**alpha-Est3 – Alpha-Esterase-3, isoform A in Drosophila melanogaster [Q8SZW5]**

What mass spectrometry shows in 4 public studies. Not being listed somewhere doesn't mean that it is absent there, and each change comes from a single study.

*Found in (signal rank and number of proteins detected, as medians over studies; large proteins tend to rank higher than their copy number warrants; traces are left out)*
- testis [rank 1300 of 5700 (1 study)]
- midgut [rank 1400 of 2400 (1 study)]

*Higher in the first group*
- POLγ exonuclease-deficient mtDNA mutator vs tamas wild-type control, in fat body of third instar Drosophila melanogaster larvae: 4.4× (n=4)
- P. entomophila infection (16 h) vs uninfected, in dissected guts of adult female Drosophila melanogaster: 1.7× (n=5)